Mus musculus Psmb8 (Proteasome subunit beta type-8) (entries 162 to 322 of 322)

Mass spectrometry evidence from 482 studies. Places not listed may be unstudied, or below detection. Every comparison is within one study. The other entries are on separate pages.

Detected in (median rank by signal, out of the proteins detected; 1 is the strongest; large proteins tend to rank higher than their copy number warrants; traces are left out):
• reticulocytes — rank 1300 of 1900 (1 study)
• late 2-cell embryo — rank 2100 of 5200 (2 studies, 1300 to 2900)
• primary hepatocytes — rank 2100 of 4900 (2 studies, 1100 to 3000)
• pancreatic ductal adenocarcinoma xenograft (Homo sapiens with Mus musculus) — rank 1600 of 2800 (1 study)
• gastruloids — rank 2200 of 5500 (1 study)
• paw skin — rank 2500 of 6900 (2 studies, 2500 to 2600)
• Neuro-2a cells — rank 2200 of 5200 (4 studies, 890 to 2600)
• ML-1 cells — rank 2600 of 7000 (1 study)
• forebrain — rank 2700 of 7600 (1 study)
• skin — rank 1600 of 2700 (3 studies, 1000 to 4900)
• right atrium — rank 2400 of 5500 (2 studies, 1600 to 3100)
• hepatocytes — rank 2300 of 5300 (4 studies, 1000 to 3800)
• hippocampus — rank 2600 of 6600 (9 studies, middle half 1600 to 3300)
• cecum — rank 2100 of 4200 (1 study)
• skeletal muscle — rank 2200 of 4600 (3 studies, 1600 to 3000)
• tenocytes — rank 2600 of 6200 (1 study)
• left atrium — rank 2400 of 5300 (2 studies, 1700 to 3100)
• kidney — rank 2500 of 5900 (17 studies, middle half 2300 to 4000)
• quadriceps muscle — rank 2100 of 4000 (1 study)
• forebrain excitatory neurons — rank 2300 of 4700 (1 study)
• bEnd.3 cells — rank 2500 of 5300 (2 studies, 1700 to 3200)
• inhibitory forebrain neurons — rank 2100 of 3800 (1 study)
• ovary — rank 2900 of 6900 (2 studies, 2700 to 3100)
• aorta — rank 2400 of 4600 (2 studies, 1800 to 2900)
• Paneth cells — rank 2400 of 4600 (1 study)
• gastrocnemius muscle — rank 2300 of 4100 (3 studies, 2000 to 3200)
• colon epithelium (Mus musculus with Citrobacter rodentium) — rank 2900 of 6300 (1 study)
• diaphragm — rank 2800 of 6100 (1 study)
• heart left ventricle — rank 2600 of 5100 (2 studies, 2500 to 2700)
• cardiomyocytes — rank 2800 of 5800 (2 studies, 2000 to 3500)
• pancreas — rank 3200 of 7400 (2 studies, 2600 to 3800)
• heart — rank 2600 of 4800 (13 studies, middle half 2400 to 3000)
• E0771 cells — rank 2900 of 6000 (1 study)
• testis — rank 3600 of 8900 (2 studies, 3500 to 3700)
• colon (Mus musculus with Citrobacter rodentium) — rank 2700 of 4700 (1 study)
• neural retina — rank 2800 of 5300 (1 study)
• Paneth cells (Mus musculus with Salmonella enterica) — rank 2600 of 4600 (1 study)
• lung fibroblasts — rank 3300 of 7100 (1 study)
• embryonic fibroblasts — rank 3300 of 6800 (9 studies, middle half 2300 to 3500)
• embryonic stem cells — rank 3200 of 6600 (4 studies, 970 to 4700)
• fibroblasts — rank 3200 of 6400 (2 studies, 2100 to 4300)
• right ventricle — rank 2900 of 4800 (2 studies, 2400 to 3300)
• distal colon — rank 3200 of 6000 (1 study)
• proximal colon — rank 3300 of 5900 (1 study)
• left ventricle — rank 3000 of 4900 (4 studies, 2300 to 3100)
• gastric epithelial cells — rank 2900 of 4400 (1 study)
• nucleus accumbens — rank 3300 of 5400 (1 study)
• brain — rank 3800 of 6700 (9 studies, middle half 3000 to 4000)
• astrocytes — rank 4000 of 6800 (2 studies, 3000 to 5000)
• mIMCD3 cells — rank 3700 of 5400 (1 study)
• mammary xenograft tumor (Homo sapiens with Mus musculus) — rank 4800 of 8100 (1 study)
• glomerulus — rank 4300 of 6300 (3 studies, 1000 to 4800)
• cerebellum — rank 4500 of 6900 (3 studies, 1200 to 4700)
• hepatoma cells — rank 5400 of 8600 (1 study)
• thalamus — rank 5600 of 8800 (1 study)

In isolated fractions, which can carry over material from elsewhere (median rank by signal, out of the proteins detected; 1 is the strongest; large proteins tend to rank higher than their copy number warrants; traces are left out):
• macrophages, ribosomes — rank 100 of 1400 (1 study)
• bone marrow, cytoplasm — rank 280 of 7300 (1 study)
• bone marrow-derived macrophages, culture medium — rank 140 of 1200 (1 study)
• bone marrow neutrophils, neutrophil extracellular traps — rank 350 of 4600 (1 study)
• MC3T3-E1 cells, matrix vesicles — rank 240 of 1600 (1 study)
• bone marrow c-Kit+ cells, culture medium — rank 200 of 1000 (1 study)
• small intestine, extracellular vesicles — rank 190 of 900 (1 study)
• gonadal white adipocytes, culture medium — rank 590 of 6900 (1 study)
• bone marrow-derived macrophages, extracellular vesicles — rank 220 of 830 (1 study)
• bone marrow neutrophils, neutrophil extracellular traps (Mus musculus with SFTS virus) — rank 620 of 4200 (1 study)
• induced regulatory T cells, cell surface — rank 480 of 2400 (1 study)
• brain microvessels, microvascular fragments — rank 960 of 9100 (1 study)
• T-cell blasts, exosomes — rank 640 of 3500 (1 study)
• liver, cytoplasm — rank 930 of 6600 (1 study)
• MH-S cells, extracellular vesicles — rank 820 of 4300 (1 study)
• lung, extracellular vesicles — rank 650 of 2600 (1 study)
• mesothelial cells, cytosol — rank 880 of 4200 (1 study)
• GT1-7 cells, light organelle pellet — rank 890 of 3500 (1 study)
• bone marrow, membranes — rank 1400 of 8500 (1 study)
• liver, membranes — rank 940 of 3500 (1 study)
• small intestinal epithelial cells, cytosol — rank 1200 of 4900 (1 study)
• lung, nuclear extract — rank 2100 of 7400 (1 study)

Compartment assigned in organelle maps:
• proteasome — kidney, liver
• cytosol — RAW264.7 cells

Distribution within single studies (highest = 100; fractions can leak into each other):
• left atrium 100, right atrium 99, left ventricle 94, right ventricle 42
• glomerular endothelial cells 100, mesangial cells 82, podocytes 30
• liver 100, kidney 18, brain 15
• thymus 100, spleen 73, lung 25
• blastocyst 100, MII oocytes 77, morula 70, 4-cell embryo 68, down to late 1-cell embryo 30
• liver 100, kidney 40, brain 29
• subcutaneous white adipose tissue 100, lung 97, small intestine 85, gonadal adipose tissue 71, down to brain 18
• fractions of 4T1 cells: 2800 g pellet 100, small extracellular vesicles 89, large extracellular vesicles 70, blebbisomes 22, down to motile vesicles 20

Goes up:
• 50 uM H2O2 for 12 h vs untreated [mouse 661W photoreceptor-derived cells]: 1.3-fold (n=3)
• trametinib plus nintedanib (3 days) vs untreated [secreted proteins in concentrated culture supernatant of mouse 9091 pancreatic cancer cells]: quantified only in 9091 day 3 (n=3)
• obese vs lean mice, SEC-isolated AdEVs [adipocyte-derived extracellular vesicles from epididymal white adipose tissue of male C57BL/6J mice, isolated by size-exclusion chromatography]: 5.8-fold (n=4)
• 5 days after Trypanosoma brucei brucei infection vs before infection, in haptoglobin-knockout mice [blood plasma of haptoglobin-knockout mice]: 1.8-fold (n=4)
• 12 days after Trypanosoma brucei brucei infection vs before infection, in haptoglobin-knockout mice [blood plasma of haptoglobin-knockout mice]: 3.1-fold (n=3)
• H. pylori gavage (4 weeks) vs water gavage [serum of mice]: 1.9-fold (n=6)
• Emc3 knockout vs floxed control [brown adipose tissue of mice]: 1.6-fold (n=3)
• DSS colitis day 10 vs healthy [decellularized extracellular matrix of colon from mice]: 1.8-fold (n=5)
• Citrobacter rodentium infection (14 days) vs uninfected, in epithelial Dhps-deleted mice [isolated colonic epithelial cells of mice]: 7.7-fold (n=3)
• lysolecithin lesion at 7 dpi vs no injection [corpus callosum of mice]: quantified only in 7 dpi (n=4)
• lysolecithin lesion at 14 dpi vs no injection [corpus callosum of mice]: quantified only in 14 dpi (n=5)
• treated vs untreated [distal colon of mice]: 2.2-fold (n=8)
• Clpp knockout vs control, both with non-targeting siRNA [immortalized mouse embryonic fibroblasts]: quantified only in CLPP KO (n=3)
• RDEB vs wild type, 3-4 weeks old [forepaws of mice]: 5.7-fold (n=3)
• RDEB vs wild type, 10 weeks old [forepaws of mice]: 5.7-fold (n=3)
• heterozygous Chchd10 mutant knock-in vs wild type [heart tissue of mice]: 1.3-fold (n=4)
• LPS (24 h) vs untreated, in wild type cells [immortalized adult-derived mouse microglial (IMG) cells]: 1.8-fold (n=3)
• wild-type Citrobacter rodentium infection vs uninfected [intestinal epithelial cells isolated from the colon of mice]: 2.4-fold (n=2)
• infection with Citrobacter rodentium lacking Map and EspF vs uninfected [intestinal epithelial cells isolated from the colon of mice]: 2.2-fold (n=2)
• unilateral ureteral obstruction vs sham operation [kidney of adult mice]: 2.5-fold (n=5)
• sepsis-associated acute kidney injury vs sepsis without kidney injury, both 24 h after LPS [kidney of adult male C57BL/6 mice]: 1.9-fold (n=6)
• liver-specific Uox knockout vs control [kidney of mice with hepatocyte-specific Uox deletion and control mice]: 2.3-fold (n=6)
• high-fat diet, L-NAME and chronic hypoxia vs standard chow diet [left ventricle of adult mice]: 1.7-fold (n=5)
• CGI-58 ASO vs control ASO, both on CDAHFD [liver of mice fed a choline-deficient, L-amino acid-defined, high-fat diet]: 1.6-fold (n=6)
• hepatocyte Tsc1 knockout with RagA GTP vs wild type [livers of adult female mice after 24 h fasting]: 1.3-fold (n=4)
• hepatocyte-specific Atg7 knockout vs control [cytoplasmic fraction of livers from 3-month-old C57BL/6 mice]: 3.3-fold
• hepatocyte Atg7 knockout with p62 T352A vs control [cytoplasmic fraction of livers from 3-month-old C57BL/6 mice]: 2.4-fold
• C26 tumour-bearing cachexia vs PBS control, both vehicle-treated [liver of adult male CD2F1 mice]: 1.6-fold (n=4)
• bleomycin vs saline, in Vcan heterozygous mice [lung tissue of mice]: 1.7-fold (n=3)
• IgE and IL-4 vs untreated [cultured primary mouse mast cells]: 1.5-fold (n=4)
• day 21 vs day 7 of osteogenic differentiation [matrix vesicles isolated from extracellular matrix of MC3T3-E1 mouse osteoblast cultures]: 1.7-fold (n=3)
• rd10 (vehicle-treated) vs normal C57BL/6J [neural retina of mice at postnatal day 18]: quantified only in rd10 vehicle (n=4)
• cerulein-induced acute pancreatitis vs sham [pancreas of mice]: 2.4-fold (n=6)
• treated vs untreated [proximal colon of mice]: 2.5-fold (n=8)
• IFN-γ activation vs resting [phagosomes isolated from RAW264.7 mouse macrophages]: quantified only in IFN-γ (n=3)
• LPS (24 h) vs untreated [mouse RAW 264.7 macrophage cells]: 1.7-fold (n=3)
• Pkp2 conditional knockout vs control [right ventricle of mice]: 1.3-fold (n=5)
• high-fat diet, L-NAME and chronic hypoxia vs standard chow diet [right ventricle of adult mice]: 1.8-fold (n=4)
• chronic hypoxia vs standard chow diet (normoxia) [right ventricle of adult mice]: 2-fold (n=4)
• 4 weeks vs 1 week of age [spleen of C57BL/6J mice]: 2.5-fold (n=10)

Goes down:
• activated vs naive [primary B cells from mouse lymph nodes]: 1.7-fold (n=3)
• diet-induced obesity (high-fat diet) vs normal chow control [brown adipose tissue of adult male C57BL/6J mice]: 1.8-fold (n=6)
• CD3/CD28 activation for 48 h vs non-stimulated, empty vector [primary CD4+ T cells from mice transduced with an empty vector]: 1.8-fold (n=4)
• germ-free vs conventional microbiota [cecum of adult female C57BL/6J mice]: 3.4-fold (n=7)
• CYLD-deficient vs wild-type, day 4 of reprogramming [mouse embryonic fibroblasts and early iPSC colonies during reprogramming with Yamanaka factors]: 1.7-fold (n=3)
• 120 h vs 0 h [mouse embryonic stem cell-derived gastruloids]: quantified only in 0 h (n=3)
• Kdm5b knockout pool vs wild type, both with LPS for 24 h [immortalized adult-derived mouse microglial (IMG) cells]: 1.8-fold (n=3)
• high-fat diet-induced obesity vs chow-fed control [inguinal white adipose tissue of adult male C57BL/6J mice]: 2-fold (n=5)
• Coxiella burnetii infection vs uninfected [extracellular vesicles from J774 mouse macrophage cultures]: 1.6-fold
• 30% caloric restriction vs ad libitum feeding, both with vehicle [kidney of adult male C57Bl6 mice]: quantified only in ad libitum (n=5)
• late 1-cell embryo vs MII oocyte [mouse oocytes and preimplantation embryos]: 2.4-fold (n=3)
• 32 °C vs 37 °C, both in 350 mOsm/l medium [quiescent primary lung fibroblasts from mice, grown to confluence in culture]: 1.7-fold (n=2)
• 24 h activation with anti-CD3/CD28 vs resting, young mice [naive CD4+ T cells purified from spleens of mice]: 1.9-fold (n=3)
• female vs male, in aged mice [tear fluid of C57BL/6 mice]: 1.6-fold (n=9)

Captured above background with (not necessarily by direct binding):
• RACK2 pull-down vs beads without RACK2 [pull-downs with avidin beads from mouse liver lysate]: 120-fold (n=2)

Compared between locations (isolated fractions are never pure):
• MoVes vs small EVs [extracellular vesicles from mouse 4T1 breast cancer cells]: 3.9-fold lower (n=3)
• MoVes vs large EVs [extracellular vesicles from mouse 4T1 breast cancer cells]: 4-fold lower (n=3)
• isolated brain endothelial cells vs full brain tissue [Mus musculus]: 42-fold higher (n=4)
• GFP-positive interneurons vs GFP-negative cells, both from sham mice [Mus musculus]: 2.1-fold lower (n=6)
• cTECs vs mTECs [Mus musculus]: 1.4-fold lower (n=3)
• kidney vs liver, ZT4 [Mus musculus nuclear extract]: 3.9-fold lower (n=3)
• kidney vs liver, ZT7 [Mus musculus nuclear extract]: 3.8-fold lower (n=3)
• kidney vs liver, ZT10 [Mus musculus nuclear extract]: 4.2-fold lower (n=3)
• liver vs brain [Mus musculus]: 6.8-fold higher (n=2)
• pericentric heterochromatin vs whole nuclei, liver [Mus musculus liver]: quantified only in liver nuclei (n=3)
• liver vs brain [Mus musculus]: 3.4-fold higher (n=2)
• lung vs kidney [Mus musculus]: quantified only in lung (n=3)
• lung vs liver [Mus musculus membranes]: 3.1-fold higher (n=3)
• lung vs liver, ZT7 [Mus musculus nuclear extract]: 2-fold higher (n=3)
• podocytes vs endothelial cells [Mus musculus]: 3.3-fold lower (n=5)
• right atrium vs right ventricle [heart tissue of mice]: 2.3-fold higher (n=3)
• TIS vs parental cell lysate [Mus musculus T-cell blasts]: 2.5-fold lower (n=3)
• exosomes vs parental cell lysate [Mus musculus T-cell blasts]: 11-fold lower (n=3)
• TIS vs parental cell lysate [Mus musculus T-cell blasts]: 21-fold lower (n=3)